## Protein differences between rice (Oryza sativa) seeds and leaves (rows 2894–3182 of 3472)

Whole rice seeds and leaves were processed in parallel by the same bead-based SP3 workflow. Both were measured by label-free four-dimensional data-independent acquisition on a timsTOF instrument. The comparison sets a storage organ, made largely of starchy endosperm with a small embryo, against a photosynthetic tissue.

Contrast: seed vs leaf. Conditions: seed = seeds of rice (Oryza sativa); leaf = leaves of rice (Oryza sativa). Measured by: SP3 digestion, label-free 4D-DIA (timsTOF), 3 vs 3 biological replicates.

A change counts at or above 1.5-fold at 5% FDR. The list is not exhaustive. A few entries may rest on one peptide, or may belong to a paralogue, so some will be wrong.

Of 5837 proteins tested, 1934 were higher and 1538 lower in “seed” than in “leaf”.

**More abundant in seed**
gene,name,fold change,q
OsJ_08588,Myosin heavy chain,1.8×,8e-05
Os02g0176400,Transmembrane protein 230,1.8×,0.0003
Os03g0197400,COP9 signalosome complex subunit 4,1.8×,5e-05
OsJ_26765,Uncharacterized protein,1.8×,0.0006
Os09g0416200,Glucose transporter,1.8×,0.004
Os06g0666600,Glyceraldehyde-3-phosphate dehydrogenase,1.8×,9e-05
VPE1,Vacuolar-processing enzyme beta-isozyme 1,1.8×,1e-05
OSJNBa0085K21.52,4-hydroxyphenylpyruvate dioxygenase,1.8×,0.001
Os03g0306900,Os03g0306900 protein,1.8×,0.0003
Os12g0204500,Os12g0204500 protein,1.8×,3e-06
OsJ_08992,Uncharacterized protein,1.8×,0.0004
LOC_Os12g22030,Serine hydroxymethyltransferase,1.8×,1e-05
Os01g0238600,Os01g0238600 protein,1.8×,2e-05
OSJNBa0056I11.12,acetylornithine transaminase,1.8×,3e-06
Os01g0169900,Os01g0169900 protein,1.8×,0.01
Os05g0501700,Os05g0501700 protein,1.8×,7e-06
ACS6,1-aminocyclopropane-1-carboxylate synthase 6,1.8×,0.02
OsJ_22241,Protein kinase domain-containing protein,1.8×,0.007
Os06g0114000,Chaperonin 60 beta,1.8×,1e-06
OJ1612_A04.101,isopentenyl-diphosphate Delta-isomerase,1.8×,1e-05
TCTP,Translationally-controlled tumor protein homolog,1.8×,3e-06
Os10g0518800,Os10g0518800 protein,1.8×,1e-05
Os02g0754100,DIS3-like exonuclease 2,1.8×,0.02
HRD3,ERAD-associated E3 ubiquitin-protein ligase component HRD3,1.8×,6e-05
HSFA2C,Heat stress transcription factor A-2c,1.8×,0.003
OsJ_27929,UVR domain-containing protein,1.8×,2e-05
OJ1191_G08.29-1,Delta-12 oleate desaturase,1.8×,0.0008
ADF4,Actin-depolymerizing factor 4,1.8×,1e-06
Os08g0440100,Os08g0440100 protein,1.8×,2e-05
Os03g0228400,AP complex subunit sigma,1.8×,0.01
Os10g0579300,NADH dehydrogenase [ubiquinone] 1 alpha subcomplex subunit 12,1.8×,0.0008
OsJ_09005,"1,3-beta-glucan synthase",1.8×,0.0001
Os04g0447500,OSJNBa0064H22.3 protein,1.8×,0.0007
Os05g0302700,ADP/ATP translocase,1.8×,0.0003
OsJ_19323,Hyaluronan/mRNA-binding protein domain-containing protein,1.8×,5e-06
Os08g0519800,Os08g0519800 protein,1.8×,0.002
OSJNBb0036B04.20,Exocyst subunit Exo70 family protein,1.8×,0.02
PYL9,Abscisic acid receptor PYL9,1.8×,0.003
Os01g0715800,Os01g0715800 protein,1.8×,0.0003
OsJ_04870,Actin,1.8×,0.0003
Os03g0126000,Os03g0126000 protein,1.8×,2e-05
LOC_Os03g01750,"Protein tyrosine phosphatase, putative, expressed",1.8×,3e-05
ADH2,Alcohol dehydrogenase 2,1.8×,1e-05
Os07g0555200,Eukaryotic translation initiation factor 4G,1.8×,2e-05
Os01g0763300,Os01g0763300 protein,1.8×,0.003
OsJ_10849,Guanosine nucleotide diphosphate dissociation inhibitor,1.8×,0.004
Os01g0621700,Os01g0621700 protein,1.8×,0.005
Os03g0710900,Protein CASP,1.8×,0.0004
Os01g0882300,Probable magnesium transporter,1.8×,0.04
OsJ_01142,AB hydrolase-1 domain-containing protein,1.8×,7e-05
Os12g0438000/Os07g0545300,Probable histone H2A.7,1.8×,0.009
Os01g0871300,Aspartate aminotransferase,1.8×,4e-06
Os07g0455100,Os07g0455100 protein,1.8×,0.0003
Os04g0423800,Peroxidase,1.8×,0.05
Os01g0349400,Serine/threonine-protein phosphatase,1.8×,0.0005
OSJNBa0094F01.24,60S ribosomal protein L1,1.8×,2e-06
Os10g0498200,Epoxide hydrolase,1.8×,3e-05
Os09g0277800,"Enoyl-[acyl-carrier-protein] reductase [NADH] 2, chloroplastic",1.8×,3e-05
OsJ_31517,glutathione-disulfide reductase,1.8×,3e-05
OsJ_15109,Agmatine deiminase,1.8×,9e-05
COX1,Cytochrome c oxidase subunit 1,1.7×,0.003
Os09g0514900,Os09g0514900 protein,1.7×,0.0003
RHD3,Protein ROOT HAIR DEFECTIVE 3,1.7×,2e-06
Os04g0270200,OSJNBb0067G11.11 protein,1.7×,0.0004
Os02g0315400,Dentritic cell 2 protein<DC2 protein,1.7×,0.0003
CIPK21,CBL-interacting protein kinase 21,1.7×,0.01
CYP701A6,Ent-kaurene oxidase 2,1.7×,0.01
Os05g0344200,Os05g0344200 protein,1.7×,0.02
Os05g0357800,Os05g0357800 protein,1.7×,0.0007
Os02g0720200,Microtubule-associated protein MAP65-1a,1.7×,0.007
OJ1754_E06.18,NEDD8-activating enzyme E1 regulatory subunit,1.7×,5e-06
pinA,Bowman-Birk type proteinase inhibitor A,1.7×,0.02
Os09g0446800,formate--tetrahydrofolate ligase,1.7×,2e-06
Os12g0615400,"2-methyl-6-phytyl-1,4-hydroquinone methyltransferase 2, chloroplastic",1.7×,1e-05
Os05g0154800,U1 small nuclear ribonucleoprotein A,1.7×,0.001
Os08g0440000,Golgi SNAP receptor complex member 1,1.7×,0.002
SODCP,"Superoxide dismutase [Cu-Zn], chloroplastic",1.7×,2e-05
Os01g0695100,phosphoethanolamine N-methyltransferase,1.7×,5e-06
XTH8,Xyloglucan endotransglycosylase/hydrolase protein 8,1.7×,7e-06
OsJ_12783,Uncharacterized protein,1.7×,0.002
BAMY2,"Beta-amylase 2, chloroplastic",1.7×,0.004
Os05g0436100,Os05g0436100 protein,1.7×,0.003
Os03g0297400,Os03g0297400 protein,1.7×,1e-05
Os09g0135400,Os09g0135400 protein,1.7×,0.0002
OJ1641_C04.126,Os07g0167200 protein,1.7×,0.0009
Os02g0748100,Chromosome structural maintenance protein-like,1.7×,0.0009
Os01g0821800,Methionyl-tRNA synthetase-like protein,1.7×,3e-05
OsJ_33380,mRNA guanylyltransferase,1.7×,0.03
OSJNBb0093E13.1,Os03g0784400 protein,1.7×,0.0001
OsJ_15295,RBR-type E3 ubiquitin transferase,1.7×,2e-05
Os02g0736500,Nicastrin,1.7×,0.005
Os05g0314100,Small nuclear ribonucleoprotein Sm D2,1.7×,0.001
Os05g0149800,Os05g0149800 protein,1.7×,0.007
Os08g0557400,acid phosphatase,1.7×,0.0006
Os02g0100700,Os02g0100700 protein,1.7×,3e-05
OJ1361_E02.102,Os07g0177300 protein,1.7×,0.01
B1150F11.18-1,S-formylglutathione hydrolase,1.7×,3e-05
Os09g0115400,Polyadenylate-binding protein,1.7×,1e-05
AGO16,Protein argonaute 16,1.7×,0.02
OsJ_18826,phosphatidate phosphatase,1.7×,0.0004
Os05g0345400,Os05g0345400 protein,1.7×,1e-05
Os10g0497100,1-acyl-sn-glycerol-3-phosphate acyltransferase,1.7×,0.0001
OsJ_12876,MD-2-related lipid-recognition domain-containing protein,1.7×,0.001
DHAR2,"Probable glutathione S-transferase DHAR2, chloroplastic",1.7×,0.0007
Os03g0851300,Os03g0851300 protein,1.7×,6e-06
LYSA,"Probable diaminopimelate decarboxylase, chloroplastic",1.7×,1e-05
CUL1,Cullin-1,1.7×,3e-05
Os01g0183000,Os01g0183000 protein,1.7×,0.0001
ACA5,"Calcium-transporting ATPase 5, plasma membrane-type",1.7×,0.0003
Os07g0274800,Serine/threonine protein phosphatase 2A regulatory subunit,1.7×,0.007
Os09g0370200,Os09g0370200 protein,1.7×,0.005
Os04g0376500,Eukaryotic translation initiation factor 3 subunit H,1.7×,9e-05
Os06g0301300,Os06g0301300 protein,1.7×,0.0003
Os05g0295800,Lactoylglutathione lyase,1.7×,9e-06
P0603C10.39-1,Fructose/tagatose bisphosphate aldolase,1.7×,1e-05
Os05g0437500,Protein YIP,1.7×,0.0005
Os03g0858400,Os03g0858400 protein,1.7×,9e-05
OsJ_32153,Cytochrome P450,1.7×,0.009
OsJ_27983,J domain-containing protein,1.7×,0.001
Os04g0485100,Serine/threonine protein phosphatase 2A regulatory subunit,1.7×,0.0003
SYP132,Syntaxin-132,1.7×,0.0002
Os02g0725600,tRNA (guanine(9)-N(1))-methyltransferase,1.7×,0.004
Os07g0548800,Os07g0548800 protein,1.7×,0.01
Os07g0458700,Os07g0458700 protein,1.7×,0.03
Os01g0848700,Os01g0848700 protein,1.7×,0.03
OsJ_08785,Nudix hydrolase domain-containing protein,1.7×,0.0005
Os01g0969100,UDP-D-apiose/UDP-D-xylose synthase,1.7×,9e-06
OsJ_12320,non-specific serine/threonine protein kinase,1.7×,0.01
OsJ_13042,S5 DRBM domain-containing protein,1.7×,5e-06
Os05g0317200,4-coumarate--CoA ligase,1.7×,1e-05
OJ1753_E03.112,Beta-alanine synthases,1.7×,0.0003
RAN2,GTP-binding nuclear protein Ran-2,1.7×,3e-06
OSJNBa0016A21.128-2,40S ribosomal protein S12,1.7×,0.001
Os01g0856500,Auxin transporter-like protein 1,1.7×,0.007
LOC_Os12g31380,Translation initiation factor eIF2B subunit alpha,1.7×,0.002
OJ1369_G08.10-1,"20 kDa chaperonin, chloroplast",1.7×,0.0002
Os02g0686400,aspartate--tRNA ligase,1.7×,2e-06
OsJ_31311,NAD(P)H-hydrate epimerase,1.7×,9e-06
HXK7,Hexokinase-7,1.7×,3e-05
Os08g0107500,Os08g0107500 protein,1.7×,0.005
Os05g0529000,Os05g0529000 protein,1.7×,0.002
Os05g0150900,histidine--tRNA ligase,1.7×,7e-06
Os06g0709000,Arogenate dehydrogenase isoform 2,1.7×,0.001
Os03g0268000,Serine/threonine-protein phosphatase PP1,1.7×,0.0003
HXK8,Hexokinase-8,1.7×,0.005

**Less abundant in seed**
gene,protein,fold change,q
Os03g0340700,Os03g0340700 protein,1.7×,0.006
Os08g0476900,Patatin,1.7×,0.05
P0683F02.4-1,Pleckstrin homology (PH) domain-containing protein-like,1.7×,0.02
P0437H03.132,Citrate synthase,1.7×,2e-06
Os10g0492300,Os10g0492300 protein,1.7×,0.004
Os12g0277400,RING-type E3 ubiquitin transferase,1.7×,0.005
Os08g0190200,Os08g0190200 protein,1.7×,0.0002
Os07g0186400,Os07g0186400 protein,1.7×,0.02
OJ1477_F01.110-2,30S ribosomal protein S9,1.7×,0.003
Os03g0754900,Cleavage stimulation factor 50 kDa subunit,1.7×,0.01
P0534H07.29-2,ribose-5-phosphate isomerase,1.7×,4e-06
Os07g0252000,Probable cytosolic iron-sulfur protein assembly protein CIAO1 homolog,1.7×,0.0007
OsJ_26818,Synaptotagmin-5,1.7×,0.001
Os02g0816800,Os02g0816800 protein,1.7×,0.0003
Os02g0805600,Os02g0805600 protein,1.7×,0.0001
Os12g0514500,Os12g0514500 protein,1.7×,7e-05
Os03g0278400,Os03g0278400 protein,1.7×,0.0001
Os09g0509200,"Pyruvate dehydrogenase E1 component subunit beta-2, mitochondrial",1.7×,2e-06
Os03g0174100,Os03g0174100 protein,1.7×,0.0007
OsJ_26081,DNA-directed RNA polymerase subunit,1.7×,0.0002
Os01g0666800,Protein VACUOLELESS1,1.7×,0.0005
Os10g0563000,Os10g0563000 protein,1.7×,0.0006
OSJNBa0071I20.6,Os10g0170200 protein,1.7×,3e-05
Os01g0739700,"Elicitor inducible beta-1,3-glucanase NtEIG-E76",1.7×,0.002
Os03g0788600,Expressed protein,1.7×,0.0002
Os01g0575500,Os01g0575500 protein,1.7×,0.002
OsJ_02535,C3HC-type domain-containing protein,1.7×,0.02
OsJ_28236,Transmembrane 9 superfamily member,1.7×,8e-05
Os03g0172000,Os03g0172000 protein,1.7×,0.001
Os10g0396300,Os10g0396300 protein,1.7×,0.03
Os04g0447700,Os04g0447700 protein,1.7×,0.001
PBF1,Proteasome subunit beta type-1,1.7×,6e-06
Os07g0164100,Os07g0164100 protein,1.7×,0.002
OsJ_09304,Protein kinase domain-containing protein,1.7×,7e-05
Os03g0405900,Probable nucleoredoxin 1-2,1.7×,4e-06
Os02g0725200,Os02g0725200 protein,1.7×,0.005
Os03g0851100,Elongation factor Tu,1.7×,3e-06
Os11g0557300,Os11g0557300 protein,1.7×,0.02
Os07g0281700,Putative aldehyde oxidase-like protein,1.7×,0.004
OsJ_01389,MDR-like ABC transporter,1.7×,0.002
Os02g0141300,GHMP kinase-like protein,1.7×,2e-05
CAD1,Probable cinnamyl alcohol dehydrogenase 1,1.7×,7e-06
Os02g0491400,peptidylprolyl isomerase,1.7×,0.0003
OsJ_31239,C2 NT-type domain-containing protein,1.7×,0.006
Os12g0234800,Urease,1.7×,0.01
OsJ_08790,ENTH domain-containing protein,1.7×,0.02
OsJ_06335,Uncharacterized protein,1.7×,0.009
Os10g0509200,Os10g0509200 protein,1.7×,0.02
OsJ_23232,3-glucanase,1.7×,3e-05
Os11g0497000,Ubiquitin-like 1-activating enzyme E1A,1.7×,0.0004
UAM2,Probable inactive UDP-arabinopyranose mutase 2,1.7×,5e-05
OsJ_16530,Uncharacterized protein,1.7×,0.001
Cht5,Chitinase 5,1.7×,0.02
Os05g0235800,DNA replication licensing factor MCM6,1.7×,0.003
Os03g0308500,DEAD-box ATP-dependent RNA helicase 24,1.7×,0.01
Os04g0641000,DNA-directed RNA polymerase subunit beta,1.7×,0.02
Os04g0131900,OSJNBb0080H08.21 protein,1.7×,0.009
OsJ_28259,PPIase cyclophilin-type domain-containing protein,1.7×,0.005
Os01g0689800,Cgi67 serine protease-like,1.6×,0.02
LOC_Os03g25940,"Cys/Met metabolism PLP-dependent enzyme family protein, expressed",1.6×,8e-05
LOC_Os11g04220,"HEAT repeat family protein, expressed",1.6×,0.0008
OsJ_25262,Ras-related protein RABA5a,1.6×,0.003
Os01g0833700,Coatomer subunit delta-3,1.6×,0.004
Os01g0367900,Probable chromatin-remodeling complex ATPase chain,1.6×,0.003
OsJ_05623,Ubiquitin carboxyl-terminal hydrolase,1.6×,0.02
ARP9,Actin-related protein 9,1.6×,0.02
OJ1191_A10.101,Cytochrome b561 and DOMON domain-containing protein,1.6×,0.02
OsJ_18835,PWWP domain-containing protein,1.6×,6e-05
ARF/Os01g0813400,ADP-ribosylation factor 2,1.6×,9e-06
Os02g0797500,Aspartate aminotransferase,1.6×,3e-06
Os01g0281400,Coatomer subunit beta-2,1.6×,0.0002
OsJ_02859,Arp2/3 complex 34 kDa subunit,1.6×,0.01
Os03g0689900,Tetratricopeptide repeat protein 38,1.6×,0.008
OsJ_31888,Methyltransferase,1.6×,0.03
OsJ_34216,"Phosphatidate cytidylyltransferase, mitochondrial",1.6×,0.02
OsJ_32559,Carnitine/acylcarnitine translocase,1.6×,7e-05
OsJ_14735,Uncharacterized protein,1.6×,0.001
P0596H10.38-1,GHMP kinase-like,1.6×,0.0001
OsJ_01987,Uncharacterized protein,1.6×,0.002
Os06g0128200,LIMR family protein Os06g0128200,1.6×,0.01
FOR1,Polygalacturonase inhibitor 1,1.6×,3e-05
Os05g0391200,Os05g0391200 protein,1.6×,0.0003
OJ1015F07.3,C-terminal binding protein,1.6×,0.02
Os06g0712200,Os06g0712200 protein,1.6×,4e-05
Os01g0697100,Glycosyltransferase,1.6×,0.001
OSJNBa0004L11.18,Eukaryotic peptide chain release factor subunit 1-3 (ERF1-3),1.6×,0.009
Os03g0841900,Os03g0841900 protein,1.6×,0.03
Os11g0484000,Probable bifunctional methylthioribulose-1-phosphate dehydratase/enolase-phosphatase E1,1.6×,2e-05
Os02g0121300,Peptidyl-prolyl cis-trans isomerase,1.6×,2e-05
OsJ_24339,Peptide-N(4)-(N-acetyl-beta-glucosaminyl)asparagine amidase,1.6×,0.0008
Os01g0931000,Os01g0931000 protein,1.6×,0.004
OsJ_13507,OSJNBa0094O15.14 protein,1.6×,0.02
OsJ_08666,Amino acid transporter transmembrane domain-containing protein,1.6×,0.01
Os01g0604700,Os01g0604700 protein,1.6×,0.004
B1377B10.7,Protein kinase domain-containing protein,1.6×,0.006
Os05g0574400,Malate dehydrogenase,1.6×,6e-05
Os04g0446500,peptidylprolyl isomerase,1.6×,0.03
LOGL7,Probable cytokinin riboside 5'-monophosphate phosphoribohydrolase LOGL7,1.6×,0.0004
Os09g0539100,3-dehydroquinate synthase,1.6×,3e-05
Os01g0266500,MAWD binding protein,1.6×,0.0002
Os02g0152600,Os02g0152600 protein,1.6×,0.004
Os03g0255100,Beta-galactosidase 6,1.6×,0.0005
Os01g0710000,Os01g0710000 protein,1.6×,8e-06
Os04g0692900,Os04g0692900 protein,1.6×,0.02
Os12g0479900,Os12g0479900 protein,1.6×,0.0001
Os08g0566000,Os08g0566000 protein,1.6×,0.0003
OsJ_32483,Nucleic acid binding protein,1.6×,1e-05
OsJ_08118,Uncharacterized protein,1.6×,0.0003
Os04g0382700,Vacuolar protein sorting-associated protein 11 homolog,1.6×,0.001
Os08g0305300,Os08g0305300 protein,1.6×,0.009
P0461B08.3,UDP-glucose:glycoprotein glucosyltransferase,1.6×,0.008
Os03g0295400,DNA-directed RNA polymerases I and III subunit RPAC1,1.6×,0.001
GCP2,Glycoprotease 2,1.6×,0.001
Os04g0501700,Gamma-tubulin complex component,1.6×,0.008
OJ1020_C02.12,Glycine-rich protein 2,1.6×,4e-06
Os06g0198500,Os06g0198500 protein,1.6×,0.003
COQ6,"Ubiquinone biosynthesis monooxygenase COQ6, mitochondrial",1.6×,0.0003
OJ1012B02.16,SH3 domain-containing protein,1.6×,4e-05
MED17,Mediator of RNA polymerase II transcription subunit 17,1.6×,0.02
Os01g0322800,WD40 repeat-containing protein SMU1,1.6×,0.005
CATB,Catalase isozyme B,1.6×,4e-06
P0700D12.111,Os08g0517500 protein,1.6×,2e-05
Os09g0237600,Os09g0237600 protein,1.6×,0.0002
Os02g0194800,TBCC domain-containing protein 1,1.6×,0.0001
Os02g0832800,"Alpha-1,3-mannosyl-glycoprotein 2-beta-N-acetylglucosaminyltransferase",1.6×,0.0001
Os04g0117600,tRNA-dihydrouridine(47) synthase [NAD(P)(+)]-like,1.6×,0.01
Os09g0460800,Os09g0460800 protein,1.6×,0.002
Os08g0102100,Nicalin,1.6×,1e-05
OsJ_31300,CG-1 domain-containing protein,1.6×,0.001
GATB,"Glutamyl-tRNA(Gln) amidotransferase subunit B, chloroplastic/mitochondrial",1.6×,0.02
Os01g0781000,Vacuolar protein sorting-associated protein 28 homolog,1.6×,0.008
Os01g0283100,Os01g0283100 protein,1.6×,0.0002
BGLU6,Beta-glucosidase 6,1.6×,0.02
P0040H10.36-1,DNA-binding protein-like,1.6×,0.006
Os11g0579800,H/ACA ribonucleoprotein complex subunit,1.6×,0.04
OSJNBa0010K08.27,RNA helicase,1.6×,0.007
Os01g0652600,Ketol-acid reductoisomerase,1.6×,0.0007
Os03g0246800,Os03g0246800 protein,1.6×,8e-05
Os01g0232800,Glycosyltransferase family 92 protein,1.6×,0.03
RFC5,Replication factor C subunit 5,1.6×,0.01
Os08g0192900,Nucleolin 1,1.6×,0.0008
MYBS3,Transcription factor MYBS3,1.6×,0.01
OsJ_05106,Uncharacterized protein,1.6×,0.02
Os01g0720300,Os01g0720300 protein,1.6×,0.003